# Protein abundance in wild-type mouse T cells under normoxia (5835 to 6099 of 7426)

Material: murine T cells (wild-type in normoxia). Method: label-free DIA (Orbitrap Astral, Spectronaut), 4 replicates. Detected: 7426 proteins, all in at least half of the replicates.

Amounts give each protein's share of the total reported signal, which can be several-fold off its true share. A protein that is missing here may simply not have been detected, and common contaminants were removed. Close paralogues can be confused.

{"Rank": 5835, "Gene name": "Cenpk", "Amount (ppm)": 6.7}
{"Rank": 5836, "Gene name": "Atg9a", "Amount (ppm)": 6.7}
{"Rank": 5837, "Gene name": "Smtnl2", "Amount (ppm)": 6.7}
{"Rank": 5838, "Gene name": "Pex26", "Amount (ppm)": 6.7}
{"Rank": 5839, "Gene name": "Nlrc5", "Amount (ppm)": 6.7}
{"Rank": 5840, "Gene name": "Hras", "Amount (ppm)": 6.7}
{"Rank": 5841, "Gene name": "Cox19", "Amount (ppm)": 6.7}
{"Rank": 5842, "Gene name": "P2rx4", "Amount (ppm)": 6.7}
{"Rank": 5843, "Gene name": "Rilpl1", "Amount (ppm)": 6.7}
{"Rank": 5844, "Gene name": "Q8BGC1", "Amount (ppm)": 6.7}
{"Rank": 5845, "Gene name": "Ing3", "Amount (ppm)": 6.7}
{"Rank": 5846, "Gene name": "Tsr3", "Amount (ppm)": 6.7}
{"Rank": 5847, "Gene name": "Adat2", "Amount (ppm)": 6.7}
{"Rank": 5848, "Gene name": "Gpn3", "Amount (ppm)": 6.7}
{"Rank": 5849, "Gene name": "Irak1", "Amount (ppm)": 6.7}
{"Rank": 5850, "Gene name": "Tmem131", "Amount (ppm)": 6.6}
{"Rank": 5851, "Gene name": "Wdr83", "Amount (ppm)": 6.6}
{"Rank": 5852, "Gene name": "B3galt6", "Amount (ppm)": 6.6}
{"Rank": 5853, "Gene name": "Ocrl", "Amount (ppm)": 6.6}
{"Rank": 5854, "Gene name": "Tyk2", "Amount (ppm)": 6.6}
{"Rank": 5855, "Gene name": "Noa1", "Amount (ppm)": 6.6}
{"Rank": 5856, "Gene name": "Lyst", "Amount (ppm)": 6.6}
{"Rank": 5857, "Gene name": "Apba3", "Amount (ppm)": 6.6}
{"Rank": 5858, "Gene name": "Q1RMK2", "Amount (ppm)": 6.6}
{"Rank": 5859, "Gene name": "Igfbp1", "Amount (ppm)": 6.6}
{"Rank": 5860, "Gene name": "Ltb4r", "Amount (ppm)": 6.6}
{"Rank": 5861, "Gene name": "Lrrc14", "Amount (ppm)": 6.6}
{"Rank": 5862, "Gene name": "Cenpn", "Amount (ppm)": 6.6}
{"Rank": 5863, "Gene name": "Cant1", "Amount (ppm)": 6.6}
{"Rank": 5864, "Gene name": "Cenpm", "Amount (ppm)": 6.6}
{"Rank": 5865, "Gene name": "Fut11", "Amount (ppm)": 6.6}
{"Rank": 5866, "Gene name": "Smad1", "Amount (ppm)": 6.6}
{"Rank": 5867, "Gene name": "Bicral", "Amount (ppm)": 6.6}
{"Rank": 5868, "Gene name": "Donson", "Amount (ppm)": 6.5}
{"Rank": 5869, "Gene name": "Mllt3", "Amount (ppm)": 6.5}
{"Rank": 5870, "Gene name": "Ctsl", "Amount (ppm)": 6.5}
{"Rank": 5871, "Gene name": "Pttg1", "Amount (ppm)": 6.5}
{"Rank": 5872, "Gene name": "Mus81", "Amount (ppm)": 6.5}
{"Rank": 5873, "Gene name": "RO60", "Amount (ppm)": 6.5}
{"Rank": 5874, "Gene name": "Lztr1", "Amount (ppm)": 6.5}
{"Rank": 5875, "Gene name": "Zscan21", "Amount (ppm)": 6.5}
{"Rank": 5876, "Gene name": "Scin", "Amount (ppm)": 6.5}
{"Rank": 5877, "Gene name": "Pold4", "Amount (ppm)": 6.5}
{"Rank": 5878, "Gene name": "Fn3krp", "Amount (ppm)": 6.5}
{"Rank": 5879, "Gene name": "Mpc2", "Amount (ppm)": 6.5}
{"Rank": 5880, "Gene name": "Ankrd49", "Amount (ppm)": 6.5}
{"Rank": 5881, "Gene name": "Tfcp2", "Amount (ppm)": 6.5}
{"Rank": 5882, "Gene name": "Arf2", "Amount (ppm)": 6.5}
{"Rank": 5883, "Gene name": "Znf319", "Amount (ppm)": 6.5}
{"Rank": 5884, "Gene name": "Gnb4", "Amount (ppm)": 6.5}
{"Rank": 5885, "Gene name": "Znf687", "Amount (ppm)": 6.5}
{"Rank": 5886, "Gene name": "Ppp1r35", "Amount (ppm)": 6.5}
{"Rank": 5887, "Gene name": "Eogt", "Amount (ppm)": 6.5}
{"Rank": 5888, "Gene name": "Cenpu", "Amount (ppm)": 6.4}
{"Rank": 5889, "Gene name": "Pecam1", "Amount (ppm)": 6.4}
{"Rank": 5890, "Gene name": "Tmem245", "Amount (ppm)": 6.4}
{"Rank": 5891, "Gene name": "Hmg20b", "Amount (ppm)": 6.4}
{"Rank": 5892, "Gene name": "Anapc10", "Amount (ppm)": 6.4}
{"Rank": 5893, "Gene name": "Slc35c1", "Amount (ppm)": 6.4}
{"Rank": 5894, "Gene name": "Mtco1", "Amount (ppm)": 6.4}
{"Rank": 5895, "Gene name": "Slc43a3", "Amount (ppm)": 6.4}
{"Rank": 5896, "Gene name": "Sin3b", "Amount (ppm)": 6.4}
{"Rank": 5897, "Gene name": "Mettl21A", "Amount (ppm)": 6.4}
{"Rank": 5898, "Gene name": "Iba57", "Amount (ppm)": 6.4}
{"Rank": 5899, "Gene name": "Fam20b", "Amount (ppm)": 6.4}
{"Rank": 5900, "Gene name": "Mxi1", "Amount (ppm)": 6.4}
{"Rank": 5901, "Gene name": "Gabarap", "Amount (ppm)": 6.4}
{"Rank": 5902, "Gene name": "Gstcd", "Amount (ppm)": 6.4}
{"Rank": 5903, "Gene name": "L2hgdh", "Amount (ppm)": 6.4}
{"Rank": 5904, "Gene name": "Sdf2", "Amount (ppm)": 6.4}
{"Rank": 5905, "Gene name": "Oxr1", "Amount (ppm)": 6.4}
{"Rank": 5906, "Gene name": "Gatad1", "Amount (ppm)": 6.4}
{"Rank": 5907, "Gene name": "Pstk", "Amount (ppm)": 6.4}
{"Rank": 5908, "Gene name": "Bnip3l", "Amount (ppm)": 6.4}
{"Rank": 5909, "Gene name": "Zscan26", "Amount (ppm)": 6.4}
{"Rank": 5910, "Gene name": "Mlx", "Amount (ppm)": 6.3}
{"Rank": 5911, "Gene name": "Ap4e1", "Amount (ppm)": 6.3}
{"Rank": 5912, "Gene name": "Dis3l", "Amount (ppm)": 6.3}
{"Rank": 5913, "Gene name": "Txndc11", "Amount (ppm)": 6.3}
{"Rank": 5914, "Gene name": "Pip5k1c", "Amount (ppm)": 6.3}
{"Rank": 5915, "Gene name": "Lamc1", "Amount (ppm)": 6.3}
{"Rank": 5916, "Gene name": "Cfap418", "Amount (ppm)": 6.3}
{"Rank": 5917, "Gene name": "Znf574", "Amount (ppm)": 6.3}
{"Rank": 5918, "Gene name": "Smpdl3a", "Amount (ppm)": 6.3}
{"Rank": 5919, "Gene name": "Zbed6", "Amount (ppm)": 6.3}
{"Rank": 5920, "Gene name": "Cdk5rap1", "Amount (ppm)": 6.3}
{"Rank": 5921, "Gene name": "Rfx5", "Amount (ppm)": 6.3}
{"Rank": 5922, "Gene name": "Tmem259", "Amount (ppm)": 6.3}
{"Rank": 5923, "Gene name": "Hs1bp3", "Amount (ppm)": 6.3}
{"Rank": 5924, "Gene name": "Fam185a", "Amount (ppm)": 6.3}
{"Rank": 5925, "Gene name": "Sh2d5", "Amount (ppm)": 6.3}
{"Rank": 5926, "Gene name": "Tspyl1", "Amount (ppm)": 6.3}
{"Rank": 5927, "Gene name": "Rab2b", "Amount (ppm)": 6.3}
{"Rank": 5928, "Gene name": "Csnk1g1", "Amount (ppm)": 6.3}
{"Rank": 5929, "Gene name": "Rnf4", "Amount (ppm)": 6.3}
{"Rank": 5930, "Gene name": "Haghl", "Amount (ppm)": 6.3}
{"Rank": 5931, "Gene name": "Anapc16", "Amount (ppm)": 6.3}
{"Rank": 5932, "Gene name": "Maf1", "Amount (ppm)": 6.3}
{"Rank": 5933, "Gene name": "Tmub1", "Amount (ppm)": 6.3}
{"Rank": 5934, "Gene name": "Chfr", "Amount (ppm)": 6.3}
{"Rank": 5935, "Gene name": "Fzd7", "Amount (ppm)": 6.3}
{"Rank": 5936, "Gene name": "Slc25a46", "Amount (ppm)": 6.3}
{"Rank": 5937, "Gene name": "Bckdhb", "Amount (ppm)": 6.3}
{"Rank": 5938, "Gene name": "Q8C708", "Amount (ppm)": 6.3}
{"Rank": 5939, "Gene name": "Pars2", "Amount (ppm)": 6.3}
{"Rank": 5940, "Gene name": "Skap2", "Amount (ppm)": 6.3}
{"Rank": 5941, "Gene name": "Rnf138", "Amount (ppm)": 6.2}
{"Rank": 5942, "Gene name": "Mllt10", "Amount (ppm)": 6.2}
{"Rank": 5943, "Gene name": "Abl2", "Amount (ppm)": 6.2}
{"Rank": 5944, "Gene name": "Sass6", "Amount (ppm)": 6.2}
{"Rank": 5945, "Gene name": "Arxes1/Arxes2", "Amount (ppm)": 6.2}
{"Rank": 5946, "Gene name": "Slc9a8", "Amount (ppm)": 6.2}
{"Rank": 5947, "Gene name": "Tec", "Amount (ppm)": 6.2}
{"Rank": 5948, "Gene name": "Mink1", "Amount (ppm)": 6.2}
{"Rank": 5949, "Gene name": "Bltp2", "Amount (ppm)": 6.2}
{"Rank": 5950, "Gene name": "Trim41", "Amount (ppm)": 6.2}
{"Rank": 5951, "Gene name": "Rimoc1", "Amount (ppm)": 6.2}
{"Rank": 5952, "Gene name": "Uros", "Amount (ppm)": 6.2}
{"Rank": 5953, "Gene name": "Usp11", "Amount (ppm)": 6.2}
{"Rank": 5954, "Gene name": "Havcr2", "Amount (ppm)": 6.2}
{"Rank": 5955, "Gene name": "Mbip", "Amount (ppm)": 6.2}
{"Rank": 5956, "Gene name": "Meak7", "Amount (ppm)": 6.2}
{"Rank": 5957, "Gene name": "Fnip1", "Amount (ppm)": 6.2}
{"Rank": 5958, "Gene name": "Rbis", "Amount (ppm)": 6.1}
{"Rank": 5959, "Gene name": "Chst12", "Amount (ppm)": 6.1}
{"Rank": 5960, "Gene name": "Man2a2", "Amount (ppm)": 6.1}
{"Rank": 5961, "Gene name": "Ubn1", "Amount (ppm)": 6.1}
{"Rank": 5962, "Gene name": "Plxnb2", "Amount (ppm)": 6.1}
{"Rank": 5963, "Gene name": "Ice2", "Amount (ppm)": 6.1}
{"Rank": 5964, "Gene name": "Dtnbp1", "Amount (ppm)": 6.1}
{"Rank": 5965, "Gene name": "Cenpl", "Amount (ppm)": 6.1}
{"Rank": 5966, "Gene name": "Dhrs11", "Amount (ppm)": 6.1}
{"Rank": 5967, "Gene name": "Tgfbr2", "Amount (ppm)": 6.1}
{"Rank": 5968, "Gene name": "Dmxl1", "Amount (ppm)": 6.1}
{"Rank": 5969, "Gene name": "Il4r", "Amount (ppm)": 6.1}
{"Rank": 5970, "Gene name": "Txnip", "Amount (ppm)": 6.1}
{"Rank": 5971, "Gene name": "Itpripl1", "Amount (ppm)": 6.1}
{"Rank": 5972, "Gene name": "Slc28a2", "Amount (ppm)": 6.1}
{"Rank": 5973, "Gene name": "Pex12", "Amount (ppm)": 6.1}
{"Rank": 5974, "Gene name": "Iqsec1", "Amount (ppm)": 6.1}
{"Rank": 5975, "Gene name": "Ube2j2", "Amount (ppm)": 6.1}
{"Rank": 5976, "Gene name": "Fam193a", "Amount (ppm)": 6.1}
{"Rank": 5977, "Gene name": "Nek6", "Amount (ppm)": 6}
{"Rank": 5978, "Gene name": "Mtr", "Amount (ppm)": 6}
{"Rank": 5979, "Gene name": "Usp1", "Amount (ppm)": 6}
{"Rank": 5980, "Gene name": "Adat1", "Amount (ppm)": 6}
{"Rank": 5981, "Gene name": "Snx25", "Amount (ppm)": 6}
{"Rank": 5982, "Gene name": "Phf12", "Amount (ppm)": 6}
{"Rank": 5983, "Gene name": "Nagpa", "Amount (ppm)": 6}
{"Rank": 5984, "Gene name": "Tmem70", "Amount (ppm)": 6}
{"Rank": 5985, "Gene name": "Whr1", "Amount (ppm)": 6}
{"Rank": 5986, "Gene name": "Mrpl51", "Amount (ppm)": 6}
{"Rank": 5987, "Gene name": "Icam2", "Amount (ppm)": 6}
{"Rank": 5988, "Gene name": "Cradd", "Amount (ppm)": 6}
{"Rank": 5989, "Gene name": "Inpp4a", "Amount (ppm)": 6}
{"Rank": 5990, "Gene name": "Gfi1", "Amount (ppm)": 6}
{"Rank": 5991, "Gene name": "Heatr5a", "Amount (ppm)": 6}
{"Rank": 5992, "Gene name": "Tuba8", "Amount (ppm)": 6}
{"Rank": 5993, "Gene name": "Cth", "Amount (ppm)": 6}
{"Rank": 5994, "Gene name": "Palm", "Amount (ppm)": 6}
{"Rank": 5995, "Gene name": "Ulk1", "Amount (ppm)": 6}
{"Rank": 5996, "Gene name": "Tmem147", "Amount (ppm)": 6}
{"Rank": 5997, "Gene name": "Milr1", "Amount (ppm)": 6}
{"Rank": 5998, "Gene name": "Serinc1", "Amount (ppm)": 6}
{"Rank": 5999, "Gene name": "Znf652", "Amount (ppm)": 6}
{"Rank": 6000, "Gene name": "Ino80b", "Amount (ppm)": 6}
{"Rank": 6001, "Gene name": "Sergef", "Amount (ppm)": 6}
{"Rank": 6002, "Gene name": "B4gat1", "Amount (ppm)": 5.9}
{"Rank": 6003, "Gene name": "Cdt1", "Amount (ppm)": 5.9}
{"Rank": 6004, "Gene name": "Zc3h10", "Amount (ppm)": 5.9}
{"Rank": 6005, "Gene name": "Camkk2", "Amount (ppm)": 5.9}
{"Rank": 6006, "Gene name": "Mrm3", "Amount (ppm)": 5.9}
{"Rank": 6007, "Gene name": "Rhoh", "Amount (ppm)": 5.9}
{"Rank": 6008, "Gene name": "Znf740", "Amount (ppm)": 5.9}
{"Rank": 6009, "Gene name": "Mapk8", "Amount (ppm)": 5.9}
{"Rank": 6010, "Gene name": "Atraid", "Amount (ppm)": 5.9}
{"Rank": 6011, "Gene name": "Nek3", "Amount (ppm)": 5.9}
{"Rank": 6012, "Gene name": "Wrap53", "Amount (ppm)": 5.9}
{"Rank": 6013, "Gene name": "Mpnd", "Amount (ppm)": 5.9}
{"Rank": 6014, "Gene name": "Ppp1r13b", "Amount (ppm)": 5.9}
{"Rank": 6015, "Gene name": "Kif16b", "Amount (ppm)": 5.9}
{"Rank": 6016, "Gene name": "Pigu", "Amount (ppm)": 5.9}
{"Rank": 6017, "Gene name": "Bpgm", "Amount (ppm)": 5.9}
{"Rank": 6018, "Gene name": "Ing2", "Amount (ppm)": 5.9}
{"Rank": 6019, "Gene name": "Bora", "Amount (ppm)": 5.9}
{"Rank": 6020, "Gene name": "Zfand3", "Amount (ppm)": 5.9}
{"Rank": 6021, "Gene name": "Tmem128", "Amount (ppm)": 5.9}
{"Rank": 6022, "Gene name": "Vav3", "Amount (ppm)": 5.9}
{"Rank": 6023, "Gene name": "Tmc8", "Amount (ppm)": 5.9}
{"Rank": 6024, "Gene name": "Kctd12", "Amount (ppm)": 5.9}
{"Rank": 6025, "Gene name": "Mindy2", "Amount (ppm)": 5.9}
{"Rank": 6026, "Gene name": "Pros1", "Amount (ppm)": 5.9}
{"Rank": 6027, "Gene name": "Btd", "Amount (ppm)": 5.9}
{"Rank": 6028, "Gene name": "Dynlt3", "Amount (ppm)": 5.9}
{"Rank": 6029, "Gene name": "Phaf1", "Amount (ppm)": 5.9}
{"Rank": 6030, "Gene name": "Vps37a", "Amount (ppm)": 5.8}
{"Rank": 6031, "Gene name": "Rexo1", "Amount (ppm)": 5.8}
{"Rank": 6032, "Gene name": "Mettl15", "Amount (ppm)": 5.8}
{"Rank": 6033, "Gene name": "Bscl2", "Amount (ppm)": 5.8}
{"Rank": 6034, "Gene name": "Grpel2", "Amount (ppm)": 5.8}
{"Rank": 6035, "Gene name": "Rfx7", "Amount (ppm)": 5.8}
{"Rank": 6036, "Gene name": "Trim65", "Amount (ppm)": 5.8}
{"Rank": 6037, "Gene name": "Pkp2", "Amount (ppm)": 5.8}
{"Rank": 6038, "Gene name": "Prorp", "Amount (ppm)": 5.8}
{"Rank": 6039, "Gene name": "Rgp1", "Amount (ppm)": 5.8}
{"Rank": 6040, "Gene name": "Ctdsp1", "Amount (ppm)": 5.8}
{"Rank": 6041, "Gene name": "Sp4", "Amount (ppm)": 5.8}
{"Rank": 6042, "Gene name": "St3gal4", "Amount (ppm)": 5.8}
{"Rank": 6043, "Gene name": "Nfya", "Amount (ppm)": 5.8}
{"Rank": 6044, "Gene name": "Jade2", "Amount (ppm)": 5.8}
{"Rank": 6045, "Gene name": "Cd9", "Amount (ppm)": 5.8}
{"Rank": 6046, "Gene name": "Selenow", "Amount (ppm)": 5.8}
{"Rank": 6047, "Gene name": "Cish", "Amount (ppm)": 5.8}
{"Rank": 6048, "Gene name": "Thap4", "Amount (ppm)": 5.8}
{"Rank": 6049, "Gene name": "Tmem120a", "Amount (ppm)": 5.7}
{"Rank": 6050, "Gene name": "Znf414", "Amount (ppm)": 5.7}
{"Rank": 6051, "Gene name": "Mtrf1l", "Amount (ppm)": 5.7}
{"Rank": 6052, "Gene name": "Mtm1", "Amount (ppm)": 5.7}
{"Rank": 6053, "Gene name": "Tmem168", "Amount (ppm)": 5.7}
{"Rank": 6054, "Gene name": "Nck2", "Amount (ppm)": 5.7}
{"Rank": 6055, "Gene name": "Kdm8", "Amount (ppm)": 5.7}
{"Rank": 6056, "Gene name": "Nlrc3", "Amount (ppm)": 5.7}
{"Rank": 6057, "Gene name": "Phf21a", "Amount (ppm)": 5.7}
{"Rank": 6058, "Gene name": "Xiap", "Amount (ppm)": 5.7}
{"Rank": 6059, "Gene name": "Dcaf15", "Amount (ppm)": 5.7}
{"Rank": 6060, "Gene name": "Arfgef3", "Amount (ppm)": 5.7}
{"Rank": 6061, "Gene name": "Dusp11", "Amount (ppm)": 5.7}
{"Rank": 6062, "Gene name": "Qsox1", "Amount (ppm)": 5.7}
{"Rank": 6063, "Gene name": "Camsap1", "Amount (ppm)": 5.7}
{"Rank": 6064, "Gene name": "Chsy1", "Amount (ppm)": 5.7}
{"Rank": 6065, "Gene name": "Nt5dc3", "Amount (ppm)": 5.7}
{"Rank": 6066, "Gene name": "Scarb1", "Amount (ppm)": 5.7}
{"Rank": 6067, "Gene name": "Kmt2c", "Amount (ppm)": 5.7}
{"Rank": 6068, "Gene name": "Esrra", "Amount (ppm)": 5.7}
{"Rank": 6069, "Gene name": "Mpc1", "Amount (ppm)": 5.6}
{"Rank": 6070, "Gene name": "Polg", "Amount (ppm)": 5.6}
{"Rank": 6071, "Gene name": "Tmem160", "Amount (ppm)": 5.6}
{"Rank": 6072, "Gene name": "Cryl1", "Amount (ppm)": 5.6}
{"Rank": 6073, "Gene name": "Chmp6", "Amount (ppm)": 5.6}
{"Rank": 6074, "Gene name": "Setdb2", "Amount (ppm)": 5.6}
{"Rank": 6075, "Gene name": "Ift27", "Amount (ppm)": 5.6}
{"Rank": 6076, "Gene name": "Pias3", "Amount (ppm)": 5.6}
{"Rank": 6077, "Gene name": "Znf524", "Amount (ppm)": 5.6}
{"Rank": 6078, "Gene name": "Zrsr2", "Amount (ppm)": 5.6}
{"Rank": 6079, "Gene name": "Pex13", "Amount (ppm)": 5.6}
{"Rank": 6080, "Gene name": "Rubcn", "Amount (ppm)": 5.6}
{"Rank": 6081, "Gene name": "Ttc7b", "Amount (ppm)": 5.6}
{"Rank": 6082, "Gene name": "Gng10", "Amount (ppm)": 5.6}
{"Rank": 6083, "Gene name": "Mtfr1l", "Amount (ppm)": 5.6}
{"Rank": 6084, "Gene name": "Ino80d", "Amount (ppm)": 5.6}
{"Rank": 6085, "Gene name": "Fam83d", "Amount (ppm)": 5.6}
{"Rank": 6086, "Gene name": "Rai14", "Amount (ppm)": 5.6}
{"Rank": 6087, "Gene name": "Csad", "Amount (ppm)": 5.6}
{"Rank": 6088, "Gene name": "B1ARW8", "Amount (ppm)": 5.6}
{"Rank": 6089, "Gene name": "Zkscan3", "Amount (ppm)": 5.6}
{"Rank": 6090, "Gene name": "Gas2l3", "Amount (ppm)": 5.6}
{"Rank": 6091, "Gene name": "Capn7", "Amount (ppm)": 5.6}
{"Rank": 6092, "Gene name": "Secisbp2l", "Amount (ppm)": 5.6}
{"Rank": 6093, "Gene name": "Camlg", "Amount (ppm)": 5.6}
{"Rank": 6094, "Gene name": "Mapkap1", "Amount (ppm)": 5.6}
{"Rank": 6095, "Gene name": "Usp42", "Amount (ppm)": 5.6}
{"Rank": 6096, "Gene name": "Commd6", "Amount (ppm)": 5.6}
{"Rank": 6097, "Gene name": "Lrrc42", "Amount (ppm)": 5.6}
{"Rank": 6098, "Gene name": "Tor3a", "Amount (ppm)": 5.6}
{"Rank": 6099, "Gene name": "Yif1a", "Amount (ppm)": 5.6}